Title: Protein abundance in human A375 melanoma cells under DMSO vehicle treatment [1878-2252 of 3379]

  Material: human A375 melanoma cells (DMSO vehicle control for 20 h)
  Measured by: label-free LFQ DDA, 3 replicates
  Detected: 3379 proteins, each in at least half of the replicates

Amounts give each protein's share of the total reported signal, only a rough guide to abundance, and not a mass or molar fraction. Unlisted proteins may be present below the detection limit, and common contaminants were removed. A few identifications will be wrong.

gene,description,abundance (ppm)
YLPM1,YLP motif-containing protein 1,37
NDUFC2/NDUFC2-KCTD14,NADH dehydrogenase [ubiquinone] 1 subunit C2,37
GIPC1,PDZ domain-containing protein GIPC1,37
PPP1R14B,Protein phosphatase 1 regulatory subunit 14B,36
STAT3,Signal transducer and activator of transcription 3,36
CISD1,CDGSH iron-sulfur domain-containing protein 1,36
MT-CO1,Cytochrome c oxidase subunit 1,36
NLE1,Notchless protein homolog 1,36
OSTC,Oligosaccharyltransferase complex subunit OSTC,36
ANKRD17,Ankyrin repeat domain-containing protein 17,36
TM9SF2,Transmembrane 9 superfamily member 2,36
YME1L1,ATP-dependent zinc metalloprotease YME1L1,36
THOC5,THO complex subunit 5,36
PBRM1,Protein polybromo-1,36
CRIP2,Cysteine-rich protein 2,36
AKR7A2,Aflatoxin B1 aldehyde reductase member 2,36
GIT1,ARF GTPase-activating protein GIT1,36
SEH1L,Nucleoporin SEH1,36
DRAP1,Dr1-associated corepressor,36
PMM2,Phosphomannomutase 2,36
NUP50,Nuclear pore complex protein Nup50,36
EIF2B2,Translation initiation factor eIF2B subunit beta,36
NDUFS7,"NADH dehydrogenase [ubiquinone] iron-sulfur protein 7, mitochondrial",36
MRPS17,Small ribosomal subunit protein uS17m,36
COX5B,"Cytochrome c oxidase subunit 5B, mitochondrial",36
PDLIM4,PDZ and LIM domain protein 4,36
MCMBP,Mini-chromosome maintenance complex-binding protein,36
RRP7A,Ribosomal RNA-processing protein 7 homolog A,36
NUCB2,Nucleobindin-2,35
PLAUR,Urokinase plasminogen activator surface receptor,35
PEX19,Peroxisomal biogenesis factor 19,35
SOX10,Transcription factor SOX-10,35
CPNE1,Copine-1,35
ATP6V1G1,V-type proton ATPase subunit G 1,35
NDUFB7,NADH dehydrogenase [ubiquinone] 1 beta subcomplex subunit 7,35
GHITM,Growth hormone-inducible transmembrane protein,35
CSNK1A1,Casein kinase I isoform alpha,35
STMN1,Stathmin,35
TXLNA,Alpha-taxilin,35
MYL1/MYL3,"Myosin light chain 1/3, skeletal muscle isoform",35
EHBP1L1,EH domain-binding protein 1-like protein 1,35
EXOSC5,Exosome complex component RRP46,35
FIS1,Mitochondrial fission 1 protein,35
RELA,Transcription factor p65,35
RAB29,Ras-related protein Rab-7L1,35
GTF3C5,General transcription factor 3C polypeptide 5,35
ASCC2,Activating signal cointegrator 1 complex subunit 2,34
MAP4K4,Mitogen-activated protein kinase kinase kinase kinase 4,34
CUL2,Cullin-2,34
STK24,Serine/threonine-protein kinase 24,34
USP32,Ubiquitin carboxyl-terminal hydrolase 32,34
STK10,Serine/threonine-protein kinase 10,34
KPNA1,Importin subunit alpha-5,34
MRPL21,Large ribosomal subunit protein bL21m,34
EMC2,ER membrane protein complex subunit 2,34
STUB1,E3 ubiquitin-protein ligase CHIP,34
PUS7,Pseudouridylate synthase 7 homolog,34
RSF1,Remodeling and spacing factor 1,34
WDR46,WD repeat-containing protein 46,34
ITGAV,Integrin alpha-V,34
TMEM205,Transmembrane protein 205,34
CRTAP,Cartilage-associated protein,34
PRKAG1,5'-AMP-activated protein kinase subunit gamma-1,34
ATXN2,Ataxin-2,34
SLC7A1,High affinity cationic amino acid transporter 1,34
HSPA14,Heat shock 70 kDa protein 14,34
ADD3,Gamma-adducin,34
PFN2,Profilin-2,34
LNPEP,Leucyl-cystinyl aminopeptidase,34
MRPS31,Small ribosomal subunit protein mS31,34
PSME4,Proteasome activator complex subunit 4,33
CDK7,Cyclin-dependent kinase 7,33
ARFGAP1,ADP-ribosylation factor GTPase-activating protein 1,33
HSD17B11,Estradiol 17-beta-dehydrogenase 11,33
ALDH1B1,"Aldehyde dehydrogenase X, mitochondrial",33
NDUFS8,"NADH dehydrogenase [ubiquinone] iron-sulfur protein 8, mitochondrial",33
MICOS10,MICOS complex subunit MIC10,33
EMC7,Endoplasmic reticulum membrane protein complex subunit 7,33
EEF1A2,Elongation factor 1-alpha 2,33
ZC3H4,Zinc finger CCCH domain-containing protein 4,33
PDE4DIP,Myomegalin,33
RBM34,RNA-binding protein 34,33
C11orf98,Uncharacterized protein C11orf98,33
TM9SF4,Transmembrane 9 superfamily member 4,33
PTGES2,Prostaglandin E synthase 2,33
DFFA,DNA fragmentation factor subunit alpha,33
GNL1,Guanine nucleotide-binding protein-like 1,33
PTMA,Prothymosin alpha,33
CDK9,Cyclin-dependent kinase 9,32
MRPS5,Small ribosomal subunit protein uS5m,32
ABCD3,ATP-binding cassette sub-family D member 3,32
BLM,RecQ-like DNA helicase BLM,32
PSMB8,Proteasome subunit beta type-8,32
PDXK,Pyridoxal kinase,32
HACL1,2-hydroxyacyl-CoA lyase 1,32
NUP37,Nucleoporin Nup37,32
TBC1D15,TBC1 domain family member 15,32
SEC23A,Protein transport protein Sec23A,32
CDK2,Cyclin-dependent kinase 2,32
MRPS30,Large ribosomal subunit protein mL65,32
SEC61G,Protein transport protein Sec61 subunit gamma,32
RHOC,Rho-related GTP-binding protein RhoC,32
URB1,Nucleolar pre-ribosomal-associated protein 1,32
NMD3,60S ribosomal export protein NMD3,32
NELFCD,Negative elongation factor C/D,32
LYSMD2,LysM and putative peptidoglycan-binding domain-containing protein 2,32
CSTB,Cystatin-B,32
DNAAF5,Dynein axonemal assembly factor 5,32
ZNRD2,Protein ZNRD2,32
UTP6,U3 small nucleolar RNA-associated protein 6 homolog,32
NELFA,Negative elongation factor A,32
PPIL1,Peptidyl-prolyl cis-trans isomerase-like 1,32
TPM1,Tropomyosin alpha-1 chain,32
PEX14,Peroxisomal membrane protein PEX14,32
ABRAXAS2,BRISC complex subunit Abraxas 2,32
KLC1,Kinesin light chain 1,31
PPID,Peptidyl-prolyl cis-trans isomerase D,31
NECAP1,Adaptin ear-binding coat-associated protein 1,31
TRMT1L,tRNA (guanine(27)-N(2))-dimethyltransferase,31
JPT1,Jupiter microtubule associated homolog 1,31
MRPL14,Large ribosomal subunit protein uL14m,31
SARS2,"Serine--tRNA ligase, mitochondrial",31
CBX1,Chromobox protein homolog 1,31
TMEM126A,Transmembrane protein 126A,31
GSTM3,Glutathione S-transferase Mu 3,31
CALB2,Calretinin,31
LSM3,U6 snRNA-associated Sm-like protein LSm3,31
SAR1B,Small COPII coat GTPase SAR1B,31
PCNP,PEST proteolytic signal-containing nuclear protein,31
PACSIN3,Protein kinase C and casein kinase substrate in neurons protein 3,31
DNAJC9,DnaJ homolog subfamily C member 9,31
FKBP11,Peptidyl-prolyl cis-trans isomerase FKBP11,31
AHCYL1/AHCYL2,S-adenosylhomocysteine hydrolase-like protein 1,31
LAMTOR1,Ragulator complex protein LAMTOR1,31
OGT,UDP-N-acetylglucosamine--peptide N-acetylglucosaminyltransferase 110 kDa subunit,31
DCAF13,DDB1- and CUL4-associated factor 13,31
GSDMD,Gasdermin-D,31
TMED4,Transmembrane emp24 domain-containing protein 4,31
DHX38,Pre-mRNA-splicing factor ATP-dependent RNA helicase PRP16,31
FDXR,"NADPH:adrenodoxin oxidoreductase, mitochondrial",31
NDUFB3,NADH dehydrogenase [ubiquinone] 1 beta subcomplex subunit 3,30
SEC62,Translocation protein SEC62,30
CLEC16A,Protein CLEC16A,30
GNPNAT1,Glucosamine 6-phosphate N-acetyltransferase,30
MRPS25,Small ribosomal subunit protein mS25,30
MPRIP,Myosin phosphatase Rho-interacting protein,30
ATG3,Ubiquitin-like-conjugating enzyme ATG3,30
ASH2L,Set1/Ash2 histone methyltransferase complex subunit ASH2,30
MRPL39,Large ribosomal subunit protein mL39,30
MTM1,Myotubularin,30
GSTM1,Glutathione S-transferase Mu 1,30
COX7A2,"Cytochrome c oxidase subunit 7A2, mitochondrial",30
FRG1,Protein FRG1,30
MRPS18A,Large ribosomal subunit protein mL66,30
RBX1,E3 ubiquitin-protein ligase RBX1,30
LSM14A,Protein LSM14 homolog A,30
GTF2F1,General transcription factor IIF subunit 1,30
BAG3,BAG family molecular chaperone regulator 3,30
RPAP3,RNA polymerase II-associated protein 3,30
KDM1A,Lysine-specific histone demethylase 1A,30
USP15,Ubiquitin carboxyl-terminal hydrolase 15,30
MRPL46,Large ribosomal subunit protein mL46,30
ACOX3,Peroxisomal acyl-coenzyme A oxidase 3,30
HIBCH,"3-hydroxyisobutyryl-CoA hydrolase, mitochondrial",30
FAM50A,Protein FAM50A,29
P4HA2,Prolyl 4-hydroxylase subunit alpha-2,29
RING1,E3 ubiquitin-protein ligase RING1,29
SNX27,Sorting nexin-27,29
LSM8,U6 snRNA-associated Sm-like protein LSm8,29
CTNNA2,Catenin alpha-2,29
SCP2,Sterol carrier protein 2,29
TBL1XR1,F-box-like/WD repeat-containing protein TBL1XR1,29
SCAMP1,Secretory carrier-associated membrane protein 1,29
TP53I3,Quinone oxidoreductase PIG3,29
RTCA,RNA 3'-terminal phosphate cyclase,29
TERF2IP,Telomeric repeat-binding factor 2-interacting protein 1,29
DOCK7,Dedicator of cytokinesis protein 7,29
HNRNPLL,Heterogeneous nuclear ribonucleoprotein L-like,29
PKN2,Serine/threonine-protein kinase N2,29
MAGT1,Dolichyl-diphosphooligosaccharide--protein glycosyltransferase subunit MAGT1,29
SERPINB8,Serpin B8,29
SPARC,SPARC,29
VKORC1,Vitamin K epoxide reductase complex subunit 1,29
DNAJC13,DnaJ homolog subfamily C member 13,29
CWF19L1,CWF19-like protein 1,29
CZIB,CXXC motif containing zinc binding protein,29
RBM27,RNA-binding protein 27,29
CUTA,Protein CutA,29
MRPL43,Large ribosomal subunit protein mL43,29
ADPGK,ADP-dependent glucokinase,29
THYN1,Thymocyte nuclear protein 1,29
STXBP3,Syntaxin-binding protein 3,29
PDCD10,Programmed cell death protein 10,29
AKAP9,A-kinase anchor protein 9,29
SUB1,Activated RNA polymerase II transcriptional coactivator p15,28
HARS2,"Histidine--tRNA ligase, mitochondrial",28
COPS8,COP9 signalosome complex subunit 8,28
PON2,Serum paraoxonase/arylesterase 2,28
DSG2,Desmoglein-2,28
BROX,BRO1 domain-containing protein BROX,28
SDAD1,Protein SDA1 homolog,28
ITGA5,Integrin alpha-5,28
MRPL20,Large ribosomal subunit protein bL20m,28
PIR,Pirin,28
ATP6V1C1,V-type proton ATPase subunit C 1,28
WDR26,WD repeat-containing protein 26,28
DUSP12,Dual specificity protein phosphatase 12,28
TACO1,Translational activator of cytochrome c oxidase 1,28
CD2BP2,CD2 antigen cytoplasmic tail-binding protein 2,28
LSM6,U6 snRNA-associated Sm-like protein LSm6,28
MICAL3,[F-actin]-monooxygenase MICAL3,28
CAB39,Calcium-binding protein 39,28
ZFP91,E3 ubiquitin-protein ligase ZFP91,28
GLYR1,Cytokine-like nuclear factor N-PAC,28
DDX52,Probable ATP-dependent RNA helicase DDX52,28
PPWD1,Peptidylprolyl isomerase domain and WD repeat-containing protein 1,28
PRKAA1,5'-AMP-activated protein kinase catalytic subunit alpha-1,28
RBM4/RBM4B,RNA-binding protein 4,28
ISOC1,Isochorismatase domain-containing protein 1,28
GPATCH4,G patch domain-containing protein 4,28
MACROD1,ADP-ribose glycohydrolase MACROD1,28
DTYMK,Thymidylate kinase,28
SMARCA2,SWI/SNF-related matrix-associated actin-dependent regulator of chromatin subfamily A member 2,28
SNTB2,Beta-2-syntrophin,28
IVD,"Isovaleryl-CoA dehydrogenase, mitochondrial",28
DPF2,Zinc finger protein ubi-d4,28
RUSF1,RUS family member 1,28
SPAG9,C-Jun-amino-terminal kinase-interacting protein 4,28
SDHC,"Succinate dehydrogenase cytochrome b560 subunit, mitochondrial",28
HMGN5,High mobility group nucleosome-binding domain-containing protein 5,27
PSMG1,Proteasome assembly chaperone 1,27
THG1L,Probable tRNA(His) guanylyltransferase,27
GADD45GIP1,Large ribosomal subunit protein mL64,27
GBF1,Golgi-specific brefeldin A-resistance guanine nucleotide exchange factor 1,27
SMN1,Survival motor neuron protein,27
PAF1,RNA polymerase II-associated factor 1 homolog,27
S100A2,Protein S100-A2,27
RETSAT,"All-trans-retinol 13,14-reductase",27
SCRIB,Protein scribble homolog,27
LARP4,La-related protein 4,27
KIF23,Kinesin-like protein KIF23,27
TTI2,TELO2-interacting protein 2,27
MRPS26,Small ribosomal subunit protein mS26,27
GLB1,Beta-galactosidase,27
MAD2L1,Mitotic spindle assembly checkpoint protein MAD2A,27
SHMT1,"Serine hydroxymethyltransferase, cytosolic",27
BASP1,Brain acid soluble protein 1,27
TRMT61A,tRNA (adenine(58)-N(1))-methyltransferase catalytic subunit TRMT61A,27
K7EQG2,Uncharacterized protein,27
SCAF8,SR-related and CTD-associated factor 8,27
TBC1D5,TBC1 domain family member 5,27
NDUFA6,NADH dehydrogenase [ubiquinone] 1 alpha subcomplex subunit 6,27
DDX31,ATP-dependent DNA helicase DDX31,27
ZMYND8,MYND-type zinc finger-containing chromatin reader ZMYND8,27
NDUFB5,"NADH dehydrogenase [ubiquinone] 1 beta subcomplex subunit 5, mitochondrial",27
ACACA,Acetyl-CoA carboxylase 1,26
AP2S1,AP-2 complex subunit sigma,26
SNRPB2,U2 small nuclear ribonucleoprotein B'',26
IMP4,U3 small nucleolar ribonucleoprotein protein IMP4,26
VIRMA,Protein virilizer homolog,26
THBS1,Thrombospondin-1,26
UQCR10,Cytochrome b-c1 complex subunit 9,26
CRYBG1,Beta/gamma crystallin domain-containing protein 1,26
CFAP20,Cilia- and flagella-associated protein 20,26
RNF40,E3 ubiquitin-protein ligase BRE1B,26
PLCH1,"1-phosphatidylinositol 4,5-bisphosphate phosphodiesterase eta-1",26
TOMM20,Mitochondrial import receptor subunit TOM20 homolog,26
MOB1A/MOB1B,MOB kinase activator 1A,26
FOSL1,Fos-related antigen 1,26
COX6B1,Cytochrome c oxidase subunit 6B1,26
PAK1IP1,p21-activated protein kinase-interacting protein 1,26
GBA1,Lysosomal acid glucosylceramidase,26
NRBP1,Nuclear receptor-binding protein,26
SRP19,Signal recognition particle 19 kDa protein,26
QSOX2,Sulfhydryl oxidase 2,26
PBDC1,Protein PBDC1,26
PPP1R7,Protein phosphatase 1 regulatory subunit 7,26
CHCHD4,Mitochondrial intermembrane space import and assembly protein 40,25
PUS1,Pseudouridylate synthase 1 homolog,25
PIK3C3,Phosphatidylinositol 3-kinase catalytic subunit type 3,25
OXA1L,Mitochondrial inner membrane protein OXA1L,25
UBQLN2,Ubiquilin-2,25
MAP2K3,Dual specificity mitogen-activated protein kinase kinase 3,25
ERGIC3,Endoplasmic reticulum-Golgi intermediate compartment protein 3,25
MYO5C,Unconventional myosin-Vc,25
LIG3,DNA ligase 3,25
PPP2R5D,Serine/threonine-protein phosphatase 2A 56 kDa regulatory subunit delta isoform,25
MINPP1,Multiple inositol polyphosphate phosphatase 1,25
PIGT,GPI-anchor transamidase component PIGT,25
NDUFV2,"NADH dehydrogenase [ubiquinone] flavoprotein 2, mitochondrial",25
WASHC5,WASH complex subunit 5,25
MRPS35,Small ribosomal subunit protein mS35,25
PEPD,Xaa-Pro dipeptidase,25
THUMPD1,THUMP domain-containing protein 1,25
CCDC93,Coiled-coil domain-containing protein 93,25
PPP1R10,Serine/threonine-protein phosphatase 1 regulatory subunit 10,25
PPP4R2,Serine/threonine-protein phosphatase 4 regulatory subunit 2,25
OSBPL8,Oxysterol-binding protein-related protein 8,25
ATP6V1E1,V-type proton ATPase subunit E 1,25
DHPS,Deoxyhypusine synthase,25
MEPCE,7SK snRNA methylphosphate capping enzyme,25
CDKN2AIP,CDKN2A-interacting protein,25
SMARCA1,SWI/SNF-related matrix-associated actin-dependent regulator of chromatin subfamily A member 1,25
PIN4,Peptidyl-prolyl cis-trans isomerase NIMA-interacting 4,25
RMDN3,Regulator of microtubule dynamics protein 3,25
PIP4K2C,Phosphatidylinositol 5-phosphate 4-kinase type-2 gamma,25
PHIP,PH-interacting protein,25
FABP5,Fatty acid-binding protein 5,24
CD55,Complement decay-accelerating factor,24
SNX6,Sorting nexin-6,24
ADGRE5,Adhesion G protein-coupled receptor E5,24
ECI2,Enoyl-CoA delta isomerase 2,24
TMEM87A,Transmembrane protein 87A,24
TMEM245,Transmembrane protein 245,24
GCLM,Glutamate--cysteine ligase regulatory subunit,24
MYH14,Myosin-14,24
GPKOW,G-patch domain and KOW motifs-containing protein,24
SLC26A2,Sulfate transporter,24
NAA25,"N-alpha-acetyltransferase 25, NatB auxiliary subunit",24
AKR1C2,Aldo-keto reductase family 1 member C2,24
BAG2,BAG family molecular chaperone regulator 2,24
MRPL23,Large ribosomal subunit protein uL23m,24
SPTLC1,Serine palmitoyltransferase 1,24
UBE2Z,Ubiquitin-conjugating enzyme E2 Z,24
LZTFL1,Leucine zipper transcription factor-like protein 1,24
RPF1,Ribosome production factor 1,24
MRRF,"Ribosome-recycling factor, mitochondrial",24
PITPNA,Phosphatidylinositol transfer protein alpha isoform,24
CASP3,Caspase-3,24
SENP3,Sentrin-specific protease 3,24
INTS1,Integrator complex subunit 1,24
PIGU,GPI-anchor transamidase component PIGU,24
NFKB2,Nuclear factor NF-kappa-B p100 subunit,24
EXOC4,Exocyst complex component 4,24
NDUFS4,"NADH dehydrogenase [ubiquinone] iron-sulfur protein 4, mitochondrial",24
AP3M1,AP-3 complex subunit mu-1,24
RAB3GAP2,Rab3 GTPase-activating protein non-catalytic subunit,24
QTRT1,Queuine tRNA-ribosyltransferase catalytic subunit 1,24
EMSY,BRCA2-interacting transcriptional repressor EMSY,24
SUN1,SUN domain-containing protein 1,24
SPART,Spartin,24
IQGAP2,Ras GTPase-activating-like protein IQGAP2,24
PDZD8,PDZ domain-containing protein 8,24
MRPL41,Large ribosomal subunit protein mL41,23
RBIS,Ribosomal biogenesis factor,23
NUP58,Nucleoporin p58/p45,23
GCSH,"Glycine cleavage system H protein, mitochondrial",23
MYO1E,Unconventional myosin-Ie,23
COA3,"Cytochrome c oxidase assembly factor 3 homolog, mitochondrial",23
PYCR1,"Pyrroline-5-carboxylate reductase 1, mitochondrial",23
ATL2,Atlastin-2,23
HLA-H,"Putative HLA class I histocompatibility antigen, alpha chain H",23
OSTF1,Osteoclast-stimulating factor 1,23
YTHDC1,YTH domain-containing protein 1,23
SCAMP2,Secretory carrier-associated membrane protein 2,23
POLR1G,DNA-directed RNA polymerase I subunit RPA34,23
UFC1,Ubiquitin-fold modifier-conjugating enzyme 1,23
GNG5,Guanine nucleotide-binding protein G(I)/G(S)/G(O) subunit gamma-5,23
NDUFA7,NADH dehydrogenase [ubiquinone] 1 alpha subcomplex subunit 7,23
STX12,Syntaxin-12,23
AK1,Adenylate kinase isoenzyme 1,23
GTF3C3,General transcription factor 3C polypeptide 3,23
PRCP,Lysosomal Pro-X carboxypeptidase,23
MTA1,Metastasis-associated protein MTA1,23
METTL13,eEF1A lysine and N-terminal methyltransferase,23
GPX1,Glutathione peroxidase 1,23
GPAT3,Glycerol-3-phosphate acyltransferase 3,23
VPS28,Vacuolar protein sorting-associated protein 28 homolog,23
APPL1,DCC-interacting protein 13-alpha,23
P3H3,Prolyl 3-hydroxylase 3,23
COIL,Coilin,23
ALDH1L1,Cytosolic 10-formyltetrahydrofolate dehydrogenase,23
TARS2,"Threonine--tRNA ligase, mitochondrial",23
CPSF2,Cleavage and polyadenylation specificity factor subunit 2,23
SF3B5,Splicing factor 3B subunit 5,23